Homo sapiens OGA Protein O-GlcNAcase (entries 1 to 282 of 847)

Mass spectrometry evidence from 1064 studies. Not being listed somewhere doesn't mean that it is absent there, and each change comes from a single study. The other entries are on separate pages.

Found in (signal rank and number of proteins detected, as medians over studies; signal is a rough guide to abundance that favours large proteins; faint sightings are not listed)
iPSC-derived neuronal cells; no. 220 of 7600 (1 study)
iPSC-derived neural cells; no. 320 of 8300 (1 study)
urothelial cells; no. 350 of 7500 (1 study)
urothelial cells (Homo sapiens with BK polyomavirus); no. 370 of 7500 (1 study)
NCI-H929 cells; no. 460 of 8500 (1 study)
embryoid bodies; no. 470 of 7200 (1 study)
induced neurons; no. 440 of 5900 (5 studies, 290 to 1500)
midbrain organoids; no. 380 of 4400 (2 studies, 230 to 530)
neural stem cells; no. 620 of 8400 (2 studies, 520 to 720)
mammary epithelial and breast cancer cell lines; no. 460 of 4300 (1 study)
GSC456 glioblastoma stem cells; no. 600 of 7000 (1 study)
KBM-7 cells; no. 640 of 7500 (1 study)
MDA-MB-231-LM2 cells; no. 580 of 5600 (1 study)
MCF7 and T47D cells; no. 680 of 7400 (1 study)
cortical organoids; no. 560 of 4800 (5 studies, 360 to 890)
BT-549 cells; no. 630 of 5900 (4 studies, 440 to 1100)
LM2 cells; no. 720 of 7400 (1 study)
SNU-C5 cells (Homo sapiens with Escherichia coli); no. 810 of 9100 (1 study)
SNU-C5 cells; no. 780 of 8000 (1 study)
renal proximal tubular epithelial cells; no. 770 of 7500 (1 study)
renal proximal tubular epithelial cells (Homo sapiens with BK polyomavirus); no. 780 of 7500 (1 study)
stem cell-derived cerebral organoids; no. 680 of 5600 (1 study)
iPSC-derived midbrain progenitor cells; no. 780 of 6700 (1 study)
RC-K8 cells; no. 850 of 7800 (1 study)
cervical squamous cell carcinoma cells; no. 780 of 6300 (1 study)
pluripotent stem cell-derived neurons; no. 640 of 4100 (1 study)
mesangial cells; no. 830 of 6800 (1 study)
NCI-H660 cells; no. 970 of 9500 (1 study)
OCI-Ly1 cells; no. 900 of 7900 (1 study)
OVCAR-8 cells; no. 800 of 6000 (3 studies, 500 to 1500)
MRC-5 cells (Homo sapiens with Simian adenovirus Y25 with Severe acute respiratory syndrome coronavirus 2); no. 810 of 5900 (1 study)
medulloblastoma; no. 920 of 7700 (2 studies, 910 to 940)
medulloblastoma tumor; no. 960 of 8300 (1 study)
iPS cells; no. 610 of 3400 (5 studies, 380 to 1800)
SEM cells; no. 990 of 8100 (1 study)
Ewing sarcoma xenograft tumors (Homo sapiens with Mus musculus); no. 830 of 5600 (1 study)
OKF6/TERT1 cells; no. 720 of 4100 (1 study)
induced pluripotent stem cells; no. 930 of 7000 (20 studies, middle half 750 to 1300)
KMS-34 cells; no. 770 of 4700 (1 study)
HEL cells; no. 840 of 5500 (1 study)
kidney tubular epithelial cells; no. 1100 of 9200 (1 study)
pancreatic stellate cells; no. 750 of 4200 (1 study)
fibroblasts (Homo sapiens with Murine respirovirus); no. 1000 of 7300 (1 study)
CA1 region of hippocampus; no. 860 of 5300 (1 study)
iPSC-derived neurons; no. 980 of 6800 (6 studies, 800 to 2000)
lymphoblastoid cells; no. 720 of 3600 (2 studies, 520 to 920)
neural progenitor cells; no. 970 of 6500 (4 studies, 930 to 1600)
cortical neurons; no. 570 of 2200 (1 study)
trophectoderm-like cells; no. 1200 of 8600 (1 study)
Patu-T cells; no. 660 of 2800 (1 study)
A549-hACE2 cells (Homo sapiens with Severe acute respiratory syndrome coronavirus 2); no. 1000 of 6700 (1 study)
SW1463 cells; no. 1200 of 8600 (1 study)
HFFF-TERT fibroblasts (Homo sapiens with human cytomegalovirus); no. 980 of 5800 (1 study)
JJN-3 cells; no. 1200 of 8400 (1 study)
A549 cells (Homo sapiens with Simian adenovirus Y25 with Severe acute respiratory syndrome coronavirus 2); no. 1000 of 6400 (1 study)
A549-hACE2 cells; no. 1100 of 6700 (1 study)
A673 cells; no. 1000 of 5900 (2 studies, 840 to 1200)
lymphoma cell lines; no. 1200 of 9100 (1 study)
prostate cancer cells; no. 1100 of 7100 (3 studies, 820 to 3000)
HFFF2 cells; no. 1100 of 6700 (1 study)
dorsolateral prefrontal cortex; no. 700 of 2800 (1 study)
OPM-2 cells; no. 1200 of 8100 (1 study)
T-ALL cells; no. 1200 of 7500 (1 study)
SCaBER cells; no. 980 of 5400 (1 study)
CD8+ T cells; no. 720 of 2900 (1 study)
low-grade serous ovarian cancer cells; no. 780 of 3400 (1 study)
GP2d cells; no. 1100 of 6200 (1 study)
HaCaT cells (Homo sapiens with Human alphaherpesvirus 1); no. 1000 of 5800 (1 study)
A-498 cells; no. 1200 of 7400 (1 study)
prefrontal cortex; no. 980 of 5100 (2 studies, 640 to 1300)
temporal cortex; no. 960 of 4800 (2 studies, 700 to 1200)
LNCaP AI cells; no. 1100 of 6700 (1 study)
iPSC-derived astrocytes (Homo sapiens with JC polyomavirus); no. 1200 of 7600 (1 study)
HMy2.C1R cells; no. 1200 of 7700 (1 study)
organotypic epidermis; no. 1200 of 6700 (1 study)
neural stem cell spheroids; no. 730 of 2600 (1 study)
TEX cells; no. 1200 of 6800 (1 study)
H9 embryonic stem cells; no. 960 of 4600 (1 study)
bronchial epithelial cells; no. 1000 of 5500 (1 study)
iPSC-derived astrocytes; no. 1200 of 6900 (3 studies, 830 to 2800)
CD4+ CAR-T cells; no. 1000 of 5100 (1 study)
cortical plate; no. 720 of 2600 (1 study)
iPSC-derived dopaminergic neurons; no. 1300 of 8800 (1 study)
Purkinje cells; no. 830 of 3400 (1 study)
pluripotent stem cells; no. 1100 of 5600 (1 study)
MNT-1 cells; no. 1100 of 5800 (2 studies, 680 to 1500)
cerebral organoids; no. 1100 of 5400 (9 studies, middle half 660 to 1100)
iPSC-derived midbrain dopaminergic neurons; no. 1200 of 6800 (2 studies, 920 to 1500)
perirhinal cortex; no. 1000 of 4900 (1 study)
1321N1 cells; no. 1500 of 11000 (1 study)
iPSC-derived cardiomyocyte differentiation culture; no. 970 of 4400 (1 study)
choroid plexus organoids; no. 1200 of 6300 (1 study)
hippocampus; no. 960 of 4200 (3 studies, 920 to 1000)
limbal epithelial stem cells; no. 950 of 4100 (1 study)
cultured cancer cells; no. 1400 of 8300 (1 study)
bronchial epithelial cells (Homo sapiens with Severe acute respiratory syndrome-related coronavirus); no. 1100 of 5400 (1 study)
MIA PaCa-2 cells; no. 1100 of 5600 (10 studies, middle half 970 to 1300)
MRC-5 cells; no. 1000 of 4700 (2 studies, 940 to 1100)
KCNR cells; no. 1400 of 8700 (1 study)
LS1034 cells; no. 1300 of 7900 (1 study)
COR-L24 cells; no. 1400 of 8500 (1 study)
cholangiocytes; no. 1300 of 7500 (1 study)
bronchial epithelial cells (Homo sapiens with Severe acute respiratory syndrome coronavirus 2); no. 1100 of 5400 (1 study)
embryonic stem cells; no. 1300 of 7100 (6 studies, 420 to 1800)
meningioma; no. 710 of 2100 (1 study)
MM.1S cells; no. 1100 of 5400 (7 studies, 510 to 1800)
U251 cells; no. 1100 of 5400 (3 studies, 1100 to 1500)
blood platelets; no. 990 of 4100 (1 study)
hTERT RPE-1 cells; no. 1300 of 7100 (3 studies, 970 to 2000)
entorhinal cortex; no. 1100 of 4800 (1 study)
B cells; no. 1000 of 4400 (2 studies, 890 to 1200)
1BR3-hTERT cells; no. 1300 of 7400 (1 study)
HCT116 cells; no. 1100 of 5300 (33 studies, middle half 990 to 1300)
A549 cells (Homo sapiens with Influenza B virus); no. 1100 of 5300 (1 study)
SW480 cells; no. 1300 of 6700 (8 studies, middle half 1100 to 1900)
HFFF-TERT fibroblasts (Homo sapiens with Vaccinia virus); no. 1300 of 6900 (2 studies, 960 to 1700)
Caki-1 cells; no. 840 of 2800 (2 studies, 380 to 1300)
Mast97 cells; no. 1500 of 8700 (1 study)
lens; no. 500 of 980 (1 study)
SGBS preadipocytes; no. 820 of 2600 (1 study)
hESC-derived organoids; no. 1400 of 7200 (1 study)
NCI-H1568 cells; no. 1400 of 7200 (1 study)
foreskin fibroblasts; no. 1200 of 5100 (2 studies, 510 to 1800)
KM12SM cells; no. 1300 of 6700 (1 study)
naive pluripotent stem cells; no. 1100 of 4300 (1 study)
LP-1 cells; no. 1500 of 8100 (1 study)
HFFF-TERT fibroblasts; no. 1400 of 6900 (2 studies, 1000 to 1700)
neurons; no. 1300 of 5800 (1 study)
KM12L4a cells; no. 1200 of 5600 (1 study)
CD8+ CAR-T cells; no. 1300 of 6400 (1 study)
HCCLM3 cells; no. 1300 of 5800 (1 study)
cerebral cortex; no. 1200 of 5500 (5 studies, 1000 to 1400)
dentate gyrus; no. 1200 of 4900 (1 study)
NBL-S cells; no. 1000 of 3900 (1 study)
brain organoids (Homo sapiens with Oropouche virus); no. 1200 of 5200 (1 study)
A375 cells; no. 1300 of 5900 (14 studies, middle half 1100 to 1600)
glioblastoma cells; no. 1400 of 7200 (3 studies, 980 to 2100)
PSN1 cells; no. 1600 of 8900 (1 study)
hippocampal graft (Homo sapiens with Mus musculus); no. 1500 of 7600 (1 study)
DAOY cells; no. 1300 of 5900 (2 studies, 1100 to 1500)
cancer-associated fibroblasts; no. 1400 of 6700 (2 studies, 750 to 2100)
ARPE-19 cells; no. 1400 of 6600 (2 studies, 1100 to 1700)
glioblastoma stem cells; no. 1000 of 3400 (1 study)
intestinal epithelial cell monolayers; no. 1300 of 5500 (1 study)
LS180 cells; no. 1800 of 11000 (1 study)
Panc-1 cells; no. 1300 of 5600 (8 studies, middle half 1200 to 1600)
iPSC-derived myoblasts; no. 1300 of 5700 (1 study)
CHLA-266 cells; no. 910 of 2700 (1 study)
RKO cells; no. 1300 of 5600 (8 studies, middle half 750 to 1400)
BT-474 cells; no. 1300 of 5800 (4 studies, 520 to 1900)
ovarian clear cell carcinoma cells; no. 1400 of 6100 (1 study)
JeKo-1 cells; no. 1300 of 5500 (1 study)
luminal progenitor cells; no. 1300 of 5800 (1 study)
iPSC-derived cardiomyocytes; no. 1400 of 6200 (5 studies, 890 to 3600)
iPSC-derived cardiac cells; no. 1500 of 6800 (1 study)
lentoid bodies; no. 1700 of 8700 (1 study)
CHME3 cells; no. 1100 of 3800 (1 study)
H441 cells; no. 1600 of 7700 (2 studies, 1500 to 1600)
EA.hy926 cells; no. 1600 of 7900 (2 studies, 1500 to 1700)
T47D cells; no. 1200 of 4800 (7 studies, 300 to 2100)
placenta barrier model; no. 1500 of 7000 (1 study)
NT2-D1 cells; no. 1300 of 4800 (1 study)
brainstem organoids; no. 1000 of 3000 (1 study)
NLF cells; no. 1100 of 3600 (1 study)
HT-29 cells; no. 1700 of 8300 (4 studies, 700 to 2000)
ventricular zone; no. 930 of 2600 (1 study)
low-grade serous ovarian carcinoma cell lines; no. 1400 of 5500 (1 study)
LNCaP cells; no. 1400 of 6000 (7 studies, 740 to 1900)
RERF-LC-KJ cells; no. 1100 of 3300 (1 study)
anterior lens capsule; no. 1400 of 5500 (1 study)
GAMG cells; no. 1600 of 7000 (2 studies, 1400 to 1700)
white matter; no. 1100 of 3600 (3 studies, 1100 to 1900)
iPSC-derived retinal pigment epithelium; no. 1600 of 7600 (1 study)
ChiPS4 cells; no. 1200 of 3900 (1 study)
NB1 cells; no. 1700 of 8300 (2 studies, 1200 to 2200)
U1 cells (Homo sapiens with Human immunodeficiency virus 1); no. 1500 of 6400 (1 study)
double-positive cells; no. 1400 of 5800 (1 study)
mesenchymal stem cells; no. 1500 of 6300 (3 studies, 770 to 1700)
NCI-H1975 cells; no. 1400 of 5500 (2 studies)
BJ-5ta cells; no. 1500 of 6400 (1 study)
iPSC-derived cortical neurons; no. 1400 of 5500 (2 studies, 1100 to 1700)
EBC-1 cells; no. 1600 of 7100 (1 study)
Flp-In 293 cells; no. 1700 of 7700 (1 study)
endothelial cells; no. 1300 of 4300 (1 study)
MAST109 cells; no. 1800 of 8700 (1 study)
frontal cortex; no. 1200 of 3900 (4 studies, 1000 to 1900)
Panc 10.05 cells; no. 1400 of 5500 (1 study)
iPSC-derived endothelial cells; no. 1600 of 6700 (1 study)
thymus; no. 1100 of 3100 (1 study)
skin-derived mast cells; no. 1200 of 4100 (1 study)
MCF7-TR cells; no. 1100 of 3100 (1 study)
peripheral blood mononuclear cells; no. 1500 of 5900 (5 studies, 1300 to 4000)
MDA-MB-468 cells; no. 1500 of 5600 (5 studies, 930 to 1900)
keratinocytes; no. 1200 of 4100 (6 studies, 810 to 2500)
HAP1 cells; no. 1600 of 7000 (12 studies, middle half 1100 to 1800)
K029A cells; no. 1600 of 6600 (1 study)
A2780 cells; no. 1700 of 7300 (3 studies, 1100 to 2200)
HFFF2 cells (Homo sapiens with Human betaherpesvirus 5); no. 1600 of 6800 (1 study)
OECM-1 cells; no. 1600 of 6700 (1 study)
SCC13 cells; no. 1300 of 4400 (1 study)
NCI-H292 cells; no. 1500 of 6000 (1 study)
AsPC-1 cells; no. 1500 of 5300 (2 studies, 1200 to 1700)
glioma stem cells; no. 1700 of 7000 (3 studies, 1500 to 1900)
SK-MEL-28 cells; no. 2100 of 11000 (1 study)
HPAC cells; no. 1600 of 6100 (1 study)
H1299 cells; no. 1700 of 7300 (3 studies, 640 to 2000)
HepaRG cells; no. 960 of 2200 (1 study)
pancreatic cancer cells; no. 1700 of 7000 (2 studies, 1100 to 2300)
colon; no. 1400 of 4400 (3 studies, 1200 to 2900)
MCF10A cells; no. 1700 of 7200 (5 studies, 1100 to 2900)
OE33 cells; no. 1400 of 4600 (2 studies, 1100 to 1700)
EGI-1 cells; no. 1600 of 5800 (1 study)
SNU-423 cells; no. 1700 of 6600 (1 study)
premotor cortex; no. 1300 of 3700 (1 study)
prostate cancer organoids; no. 1800 of 7100 (1 study)
DU145 cells; no. 1700 of 6200 (2 studies, 1100 to 2200)
diffuse intrinsic pontine glioma cells; no. 1400 of 4100 (1 study)
bronchoalveolar lavage fluid; no. 1400 of 4600 (1 study)
amygdala; no. 880 of 1700 (1 study)
SK-MEL-2 cells; no. 1700 of 6600 (1 study)
telencephalic organoids; no. 1700 of 5900 (1 study)
cultured breast cell line; no. 1800 of 6900 (1 study)
SK-MEL-239 cells; no. 1500 of 4700 (1 study)
Ewing sarcoma cells; no. 1900 of 7300 (1 study)
A549 cells (Homo sapiens with Influenza A virus); no. 1800 of 7100 (4 studies, 1500 to 3200)
imBMEP-A cells; no. 1300 of 3500 (1 study)
RPE1 cells; no. 1400 of 3800 (4 studies, 850 to 1800)
U-87 MG cells; no. 1900 of 7400 (3 studies, 1700 to 2100)
urothelial tumor cells; no. 1300 of 3700 (1 study)
colon cancer cells; no. 1700 of 6100 (1 study)
fibroblasts; no. 1700 of 5700 (6 studies, 1000 to 3200)
U2OS cells; no. 1600 of 5400 (17 studies, middle half 1200 to 1900)
bladder cancer cell lines; no. 1500 of 4900 (1 study)
breast tumor; no. 1500 of 4600 (5 studies, 1400 to 2200)
HFFF-TERT fibroblasts (Homo sapiens with Human betaherpesvirus 5); no. 1800 of 7000 (2 studies, 1200 to 2500)
SUM159PT cells; no. 1600 of 5600 (5 studies, 1100 to 2500)
testis; no. 1700 of 5700 (1 study)
SQ20B cells; no. 1300 of 3200 (1 study)
pericytes; no. 1800 of 6500 (1 study)
head and neck squamous cell carcinoma tumor; no. 2100 of 9200 (1 study)
IMR-32 cells; no. 1200 of 3200 (1 study)
PNT1A cells; no. 1600 of 5300 (1 study)
heart left ventricle; no. 1800 of 6800 (2 studies, 1400 to 2200)
RPMI-8226 cells; no. 1800 of 6200 (2 studies, 1400 to 2100)
patient-derived tumoroids; no. 1800 of 6600 (1 study)
MEL202 R625G-DEG cells; no. 2000 of 7900 (1 study)
brain; no. 1500 of 4700 (5 studies, 1000 to 2200)
A549 cells (Homo sapiens with Severe acute respiratory syndrome coronavirus 2); no. 1500 of 4500 (3 studies, 1100 to 2400)
SH-SY5Y cells; no. 2000 of 7500 (12 studies, middle half 1300 to 2700)
bone marrow plasma cells; no. 1600 of 4900 (2 studies, 1100 to 2100)
22Rv1 cells; no. 1600 of 5100 (8 studies, middle half 1300 to 2100)
DLD-1 cells; no. 1500 of 4200 (8 studies, middle half 1400 to 1700)
bone marrow mesenchymal progenitor cells; no. 1300 of 3500 (1 study)
retinal pigment epithelium; no. 1900 of 7100 (1 study)
MCF-7 cells; no. 1700 of 5400 (25 studies, middle half 1400 to 2100)
bone marrow reticulocytes; no. 950 of 1700 (1 study)
MDA-MB-231 cells; no. 1600 of 4700 (33 studies, middle half 1200 to 1800)
middle temporal gyrus; no. 1300 of 3200 (1 study)
LX-2 cells; no. 2000 of 7300 (2 studies, 1300 to 2600)
osteosarcoma cells; no. 1900 of 7100 (1 study)
pericytes (Homo sapiens with Severe acute respiratory syndrome coronavirus 2); no. 1900 of 6500 (1 study)
dental pulp stem cells; no. 1500 of 4400 (1 study)
HEK293T cells; no. 1700 of 5500 (39 studies, middle half 1400 to 2100)
A1847 cells; no. 1500 of 4400 (1 study)
N/TERT keratinocytes; no. 1600 of 4700 (1 study)
tumor; no. 1800 of 6200 (1 study)
SNU-387 cells; no. 1800 of 6300 (2 studies, 1800 to 1900)
olfactory bulb; no. 1300 of 3000 (2 studies, 1100 to 1500)
ES-2 cells; no. 1600 of 4800 (1 study)
HGEK-16 gingival keratinocytes (Homo sapiens with Aggregatibacter aphrophilus with Aggregatibacter actinomycetemcomitans); no. 1300 of 3300 (1 study)
LM3 cells; no. 1700 of 5300 (1 study)
granulosa cells; no. 1700 of 5200 (2 studies, 1600 to 1800)
Huh1 cells; no. 1800 of 5900 (2 studies, 900 to 2700)
BLM cells; no. 2100 of 7700 (1 study)
MelJuSo cells; no. 1700 of 5000 (2 studies, 1600 to 1800)
CD4+CCR6+ T cells; no. 1700 of 5000 (1 study)
RCC4 cells; no. 1900 of 6300 (1 study)
WPMY-1 cells; no. 1300 of 3100 (1 study)
liver sinusoidal endothelial cells; no. 2000 of 6800 (1 study)
cancer cell lines; no. 2000 of 6900 (2 studies, 790 to 3200)
dermal microvascular endothelial cells; no. 2000 of 6700 (2 studies, 1500 to 2400)
enteroids; no. 1900 of 6300 (1 study)